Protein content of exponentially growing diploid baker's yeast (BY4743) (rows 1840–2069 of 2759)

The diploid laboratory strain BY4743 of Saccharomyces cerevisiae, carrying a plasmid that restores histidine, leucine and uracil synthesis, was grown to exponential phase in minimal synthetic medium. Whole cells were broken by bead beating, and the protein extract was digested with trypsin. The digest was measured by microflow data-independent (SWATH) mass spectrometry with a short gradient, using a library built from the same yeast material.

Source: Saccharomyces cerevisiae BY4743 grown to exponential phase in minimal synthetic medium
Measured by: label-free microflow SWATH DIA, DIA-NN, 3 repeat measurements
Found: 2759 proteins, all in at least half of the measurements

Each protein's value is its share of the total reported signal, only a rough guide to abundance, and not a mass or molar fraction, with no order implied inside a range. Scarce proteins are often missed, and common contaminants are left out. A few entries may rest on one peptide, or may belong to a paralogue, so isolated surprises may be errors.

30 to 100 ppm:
{"gene": "ABZ1", "protein": "Aminodeoxychorismate synthase"}
{"gene": "ADI1", "protein": "Acireductone dioxygenase"}
{"gene": "ADP1", "protein": "Probable ATP-dependent permease"}
{"gene": "AFG3", "protein": "Mitochondrial inner membrane m-AAA protease component YTA10"}
{"gene": "AIM3", "protein": "Altered inheritance of mitochondria protein 3"}
{"gene": "AIM6", "protein": "Altered inheritance of mitochondria protein 6"}
{"gene": "ALE1", "protein": "Lysophospholipid acyltransferase"}
{"gene": "ALY1", "protein": "Arrestin-related trafficking adapter 6"}
{"gene": "AOS1", "protein": "DNA damage tolerance protein RHC31"}
{"gene": "APL4", "protein": "AP-1 complex subunit gamma-1"}
{"gene": "APL5", "protein": "AP-3 complex subunit delta"}
{"gene": "APM1", "protein": "AP-1 complex subunit mu-1-I"}
{"gene": "APS1", "protein": "AP-1 complex subunit sigma-1"}
{"gene": "ARA2", "protein": "D-arabinose 1-dehydrogenase"}
{"gene": "ARF3", "protein": "ADP-ribosylation factor 3"}
{"gene": "ARP7", "protein": "Actin-related protein 7"}
{"gene": "ASK10", "protein": "Activator of SKN7 protein 10"}
{"gene": "ATG21", "protein": "Autophagy-related protein 21"}
{"gene": "ATG44", "protein": "Mitofissin"}
{"gene": "ATG8", "protein": "Autophagy-related protein 8"}
{"gene": "AVT1", "protein": "Vacuolar amino acid transporter 1"}
{"gene": "AVT7", "protein": "Vacuolar amino acid transporter 7"}
{"gene": "BOL3", "protein": "BolA-like protein 3"}
{"gene": "BUD20", "protein": "Bud site selection protein 20"}
{"gene": "BUD21", "protein": "U3 small nucleolar RNA-associated protein 16"}
{"gene": "CAF40", "protein": "Protein CAF40"}
{"gene": "CBP6", "protein": "Cytochrome B pre-mRNA-processing protein 6"}
{"gene": "CDC14", "protein": "Tyrosine-protein phosphatase CDC14"}
{"gene": "CDC24", "protein": "Cell division control protein 24"}
{"gene": "CHD1", "protein": "Chromo domain-containing protein 1"}
{"gene": "CHS3", "protein": "Chitin synthase 3"}
{"gene": "CIK1", "protein": "Spindle pole body-associated protein CIK1"}
{"gene": "CNA1", "protein": "Serine/threonine-protein phosphatase 2B catalytic subunit A1"}
{"gene": "COX15", "protein": "Heme A synthase COX15"}
{"gene": "COX17", "protein": "Cytochrome c oxidase copper chaperone"}
{"gene": "COX26", "protein": "Cytochrome c oxidase subunit 26, mitochondrial"}
{"gene": "CPR7", "protein": "Peptidyl-prolyl cis-trans isomerase CYP7"}
{"gene": "CUE3", "protein": "RQC trigger complex subunit CUE3"}
{"gene": "CYC1", "protein": "Cytochrome c isoform 1"}
{"gene": "DAL2", "protein": "Allantoicase"}
{"gene": "DCG1", "protein": "Protein DCG1"}
{"gene": "DET1", "protein": "Broad-range acid phosphatase DET1"}
{"gene": "DOP1", "protein": "Protein DOP1"}
{"gene": "DUG2", "protein": "Probable di- and tripeptidase DUG2"}
{"gene": "DUT1", "protein": "Deoxyuridine 5'-triphosphate nucleotidohydrolase"}
{"gene": "DXO1", "protein": "Decapping and exoribonuclease protein 1"}
{"gene": "EBP2", "protein": "rRNA-processing protein EBP2"}
{"gene": "ECM1", "protein": "Shuttling pre-60S factor ECM1"}
{"gene": "ECM16", "protein": "Probable ATP-dependent RNA helicase DHR1"}
{"gene": "ECM21", "protein": "Protein ECM21"}
{"gene": "ECM25", "protein": "Protein ECM25"}
{"gene": "ELO1", "protein": "Fatty acid elongase 1"}
{"gene": "ELO3", "protein": "Fatty acid elongase 3"}
{"gene": "EMC4", "protein": "ER membrane protein complex subunit 4"}
{"gene": "ENP2", "protein": "Ribosome biogenesis protein ENP2"}
{"gene": "ENT1", "protein": "Epsin-1"}
{"gene": "ENT5", "protein": "Epsin-5"}
{"gene": "EPS1", "protein": "ER-retained PMA1-suppressing protein 1"}
{"gene": "ERG5", "protein": "C-22 sterol desaturase ERG5"}
{"gene": "ERP3", "protein": "Protein ERP3"}
{"gene": "ESF2", "protein": "Pre-rRNA-processing protein ESF2"}
{"gene": "EST1", "protein": "Telomere elongation protein EST1"}
{"gene": "FMN1", "protein": "Riboflavin kinase"}
{"gene": "FMO1", "protein": "Thiol-specific monooxygenase"}
{"gene": "FRE1", "protein": "Ferric/cupric reductase transmembrane component 1"}
{"gene": "GCD10", "protein": "tRNA (adenine(58)-N(1))-methyltransferase non-catalytic subunit TRM6"}
{"gene": "GCN3", "protein": "Translation initiation factor eIF2B subunit alpha"}
{"gene": "GCN5", "protein": "Histone acetyltransferase GCN5"}
{"gene": "GDE1", "protein": "Glycerophosphocholine phosphodiesterase GDE1"}
{"gene": "GEA2", "protein": "ARF guanine-nucleotide exchange factor 2"}
{"gene": "GET1", "protein": "Golgi to ER traffic protein 1"}
{"gene": "GIN4", "protein": "Serine/threonine-protein kinase GIN4"}
{"gene": "GIP3/HER1", "protein": "GLC7-interacting protein 3"}
{"gene": "GPA2", "protein": "Guanine nucleotide-binding protein alpha-2 subunit"}
{"gene": "GPT2", "protein": "Glycerol-3-phosphate O-acyltransferase 2"}
{"gene": "GTS1", "protein": "Protein GTS1"}
{"gene": "GYL1", "protein": "Probable GTPase-activating protein GYL1"}
{"gene": "GYP7", "protein": "GTPase-activating protein GYP7"}
{"gene": "HIS6", "protein": "1-(5-phosphoribosyl)-5-[(5-phosphoribosylamino)methylideneamino] imidazole-4-carboxamide isomerase"}
{"gene": "HMG2", "protein": "3-hydroxy-3-methylglutaryl-coenzyme A reductase 2"}
{"gene": "HPM1", "protein": "Histidine protein methyltransferase 1"}
{"gene": "HSM3", "protein": "DNA mismatch repair protein HSM3"}
{"gene": "IGO2", "protein": "mRNA stability protein IGO2"}
{"gene": "IMH1", "protein": "Golgin IMH1"}
{"gene": "IMP4", "protein": "U3 small nucleolar ribonucleoprotein protein IMP4"}
{"gene": "INM2", "protein": "Inositol monophosphatase 2"}
{"gene": "IOC2", "protein": "ISWI one complex protein 2"}
{"gene": "IOC4", "protein": "ISWI one complex protein 4"}
{"gene": "IPI3", "protein": "Pre-rRNA-processing protein IPI3"}
{"gene": "KEL3", "protein": "Kelch repeat-containing protein 3"}
{"gene": "KRE9", "protein": "Cell wall synthesis protein KRE9"}
{"gene": "LAG1", "protein": "Ceramide synthase LAG1"}
{"gene": "LDB19", "protein": "Protein LDB19"}
{"gene": "LEC1", "protein": "PX domain-containing protein LEC1"}
{"gene": "LOT6", "protein": "NAD(P)H-dependent FMN reductase LOT6"}
{"gene": "LSM3", "protein": "LSM complex subunit LSM3"}
{"gene": "MAD1", "protein": "Spindle assembly checkpoint component MAD1"}
{"gene": "MAD2", "protein": "Mitotic spindle checkpoint component MAD2"}
{"gene": "MAK16", "protein": "Protein MAK16"}
{"gene": "MDH2", "protein": "Malate dehydrogenase, cytoplasmic"}
{"gene": "MEH1", "protein": "Protein MEH1"}
{"gene": "MET16", "protein": "Phosphoadenosine phosphosulfate reductase"}
{"gene": "MIC26", "protein": "MICOS subunit MIC26"}
{"gene": "MID2", "protein": "Cell wall integrity sensor MID2"}
{"gene": "MLS1", "protein": "Malate synthase 1"}
{"gene": "MNS1", "protein": "Endoplasmic reticulum mannosyl-oligosaccharide 1,2-alpha-mannosidase"}
{"gene": "MPD2", "protein": "Protein disulfide isomerase MPD2"}
{"gene": "MRP20", "protein": "Large ribosomal subunit protein uL23m"}
{"gene": "MRPL6", "protein": "Large ribosomal subunit protein uL6m"}
{"gene": "MRPS8", "protein": "Small ribosomal subunit protein uS8m"}
{"gene": "MSH1", "protein": "DNA mismatch repair protein MSH1, mitochondrial"}
{"gene": "MSH6", "protein": "DNA mismatch repair protein MSH6"}
{"gene": "MSI1", "protein": "Histone-binding protein MSI1"}
{"gene": "MYO1", "protein": "Myosin-1"}
{"gene": "NAB2", "protein": "Nuclear polyadenylated RNA-binding protein NAB2"}
{"gene": "NBA1", "protein": "Protein NBA1"}
{"gene": "NBR9", "protein": "Endonuclease NBR9"}
{"gene": "NCA2", "protein": "Nuclear control of ATPase protein 2"}
{"gene": "NDC1", "protein": "Nucleoporin NDC1"}
{"gene": "NEO1", "protein": "Phospholipid-transporting ATPase NEO1"}
{"gene": "NMT1", "protein": "Glycylpeptide N-tetradecanoyltransferase"}
{"gene": "NOC3", "protein": "Nucleolar complex-associated protein 3"}
{"gene": "NOP6", "protein": "Nucleolar protein 6"}
{"gene": "NPY1", "protein": "NAD-capped RNA hydrolase NPY1"}
{"gene": "NUP120", "protein": "Nucleoporin NUP120"}
{"gene": "NUP157", "protein": "Nucleoporin NUP157"}
{"gene": "NUP170", "protein": "Nucleoporin NUP170"}
{"gene": "NUP188", "protein": "Nucleoporin NUP188"}
{"gene": "NUP192", "protein": "Nucleoporin NUP192"}
{"gene": "PAM1", "protein": "Protein PAM1"}
{"gene": "PAM17", "protein": "Presequence translocated-associated motor subunit PAM17, mitochondrial"}
{"gene": "PAN3", "protein": "PAN2-PAN3 deadenylation complex subunit PAN3"}
{"gene": "PBS2", "protein": "MAP kinase kinase PBS2"}
{"gene": "PCC1", "protein": "EKC/KEOPS complex subunit PCC1"}
{"gene": "PET191", "protein": "Mitochondrial protein PET191"}
{"gene": "PHO91", "protein": "Low-affinity phosphate transporter PHO91"}
{"gene": "PIB2", "protein": "Glutamine sensor PIB2"}
{"gene": "POL1", "protein": "DNA polymerase alpha catalytic subunit A"}
{"gene": "POL12", "protein": "DNA polymerase alpha subunit B"}
{"gene": "POL31", "protein": "DNA polymerase delta small subunit"}
{"gene": "POM152", "protein": "Nucleoporin POM152"}
{"gene": "PRP19", "protein": "Pre-mRNA-processing factor 19"}
{"gene": "PSK1", "protein": "Serine/threonine-protein kinase PSK1"}
{"gene": "PTC5", "protein": "[Pyruvate dehydrogenase [acetyl-transferring]]-phosphatase 1, mitochondrial"}
{"gene": "PUF3", "protein": "mRNA-binding protein PUF3"}
{"gene": "PUN1", "protein": "Protein PUN1"}
{"gene": "RAT1", "protein": "5'-3' exoribonuclease 2"}
{"gene": "RFC5", "protein": "Replication factor C subunit 5"}
{"gene": "RLP7", "protein": "Ribosome biogenesis protein RLP7"}
{"gene": "RML2", "protein": "Large ribosomal subunit protein uL2m"}
{"gene": "RMT2", "protein": "Protein arginine N-methyltransferase 2"}
{"gene": "ROT1", "protein": "Protein ROT1"}
{"gene": "ROY1", "protein": "Non-SCF-type F-box protein ROY1"}
{"gene": "RPA14", "protein": "DNA-directed RNA polymerase I subunit RPA14"}
{"gene": "RPC82", "protein": "DNA-directed RNA polymerase III subunit RPC3"}
{"gene": "RPL33B", "protein": "Large ribosomal subunit protein eL33B"}
{"gene": "RPN14", "protein": "26S proteasome regulatory subunit RPN14"}
{"gene": "RPO31", "protein": "DNA-directed RNA polymerase III subunit RPC1"}
{"gene": "RRP46", "protein": "Exosome complex component RRP46"}
{"gene": "RRP6", "protein": "Exosome complex exonuclease RRP6"}
{"gene": "RRP9", "protein": "Ribosomal RNA-processing protein 9"}
{"gene": "RSC9", "protein": "Chromatin structure-remodeling complex subunit RSC9"}
{"gene": "RSM24", "protein": "Small ribosomal subunit protein mS35"}
{"gene": "RSN1", "protein": "Uncharacterized protein RSN1"}
{"gene": "RTT10", "protein": "tRNA (34-2'-O)-methyltransferase regulator RTT10"}
{"gene": "RXT2", "protein": "Transcriptional regulatory protein RXT2"}
{"gene": "SAP155", "protein": "SIT4-associating protein SAP155"}
{"gene": "SCM4", "protein": "Protein SCM4"}
{"gene": "SCW11", "protein": "Probable family 17 glucosidase SCW11"}
{"gene": "SEC1", "protein": "Protein transport protein SEC1"}
{"gene": "SEC12", "protein": "Guanine nucleotide-exchange factor SEC12"}
{"gene": "SEC15", "protein": "Exocyst complex component SEC15"}
{"gene": "SGM1", "protein": "Protein SGM1"}
{"gene": "SIF2", "protein": "SIR4-interacting protein SIF2"}
{"gene": "SIP5", "protein": "Protein SIP5"}
{"gene": "SKI3", "protein": "Superkiller protein 3"}
{"gene": "SKY1", "protein": "Serine/threonine-protein kinase SKY1"}
{"gene": "SLK19", "protein": "Kinetochore protein SLK19"}
{"gene": "SMY1", "protein": "Kinesin-related protein SMY1"}
{"gene": "SNF12", "protein": "Transcription regulatory protein SNF12"}
{"gene": "SOF1", "protein": "Protein SOF1"}
{"gene": "SOL1", "protein": "6-phosphogluconolactonase-like protein 1"}
{"gene": "SPB4", "protein": "ATP-dependent rRNA helicase SPB4"}
{"gene": "SPC19", "protein": "DASH complex subunit SPC19"}
{"gene": "SPC2", "protein": "Signal peptidase complex subunit 2"}
{"gene": "SPO24", "protein": "Sporulation protein 24"}
{"gene": "SPT15", "protein": "TATA-box-binding protein"}
{"gene": "SWA2", "protein": "Auxilin-like clathrin uncoating factor SWA2"}
{"gene": "SWH1", "protein": "Oxysterol-binding protein homolog 1"}
{"gene": "SYN8", "protein": "Syntaxin-8"}
{"gene": "TBF1", "protein": "Protein TBF1"}
{"gene": "THI20", "protein": "Hydroxymethylpyrimidine/phosphomethylpyrimidine kinase THI20"}
{"gene": "TIM54", "protein": "Mitochondrial import inner membrane translocase subunit TIM54"}
{"gene": "TOS7", "protein": "Uncharacterized membrane protein TOS7"}
{"gene": "TRA1", "protein": "SAGA complex/NuA4 acetyltransferase complex subunit TRA1"}
{"gene": "TRL1", "protein": "tRNA ligase"}
{"gene": "TRM44", "protein": "tRNA (uracil-O(2)-)-methyltransferase"}
{"gene": "TSR2", "protein": "Pre-rRNA-processing protein TSR2"}
{"gene": "TUB4", "protein": "Tubulin gamma chain"}
{"gene": "TVP23", "protein": "Golgi apparatus membrane protein TVP23"}
{"gene": "TY1A-ML1/TY1B-ML1", "protein": "Transposon Ty1-ML1 Gag polyprotein"}
{"gene": "TYW3", "protein": "tRNA wybutosine-synthesizing protein 3"}
{"gene": "UBA4", "protein": "Adenylyltransferase and sulfurtransferase UBA4"}
{"gene": "UBX7", "protein": "UBX domain-containing protein 7"}
{"gene": "UMP1", "protein": "Proteasome maturation factor UMP1"}
{"gene": "UNG1", "protein": "Uracil-DNA glycosylase"}
{"gene": "URM1", "protein": "Ubiquitin-related modifier 1"}
{"gene": "UTP4", "protein": "U3 small nucleolar RNA-associated protein 4"}
{"gene": "VHS2", "protein": "Protein VHS2"}
{"gene": "VMA22", "protein": "Vacuolar ATPase assembly protein VMA22"}
{"gene": "VRP1", "protein": "Verprolin"}
{"gene": "YDR262W", "protein": "FAS1 domain-containing protein YDR262W"}
{"gene": "YGR111W", "protein": "Uncharacterized protein YGR111W"}
{"gene": "YGR201C", "protein": "Putative elongation factor 1 gamma homolog"}
{"gene": "YGR210C", "protein": "Uncharacterized GTP-binding protein YGR210C"}
{"gene": "YJL016W", "protein": "Uncharacterized protein YJL016W"}
{"gene": "YKL091C", "protein": "CRAL-TRIO domain-containing protein YKL091C"}
{"gene": "YKL100C", "protein": "Probable intramembrane protease YKL100C"}
{"gene": "YLH47", "protein": "LETM1 domain-containing protein YLH47, mitochondrial"}
{"gene": "YLR118C", "protein": "Acyl-protein thioesterase 1"}
{"gene": "YLR345W", "protein": "Putative 6-phosphofructo-2-kinase/fructose-2,6-bisphosphatase YLR345W"}
{"gene": "YML079W", "protein": "Uncharacterized protein YML079W"}
{"gene": "YMR124W", "protein": "Uncharacterized protein YMR124W"}
{"gene": "YNL040W", "protein": "Putative alanyl-tRNA editing protein alaX"}
{"gene": "YPK2", "protein": "Serine/threonine-protein kinase YPK2/YKR2"}
{"gene": "YPR114W", "protein": "Uncharacterized TLC domain-containing protein YPR114W"}
{"gene": "YPS3", "protein": "Aspartic proteinase yapsin-3"}
{"gene": "YPT32", "protein": "GTP-binding protein YPT32/YPT11"}
{"gene": "YSH1", "protein": "Endoribonuclease YSH1"}
{"gene": "YUH1", "protein": "Ubiquitin carboxyl-terminal hydrolase YUH1"}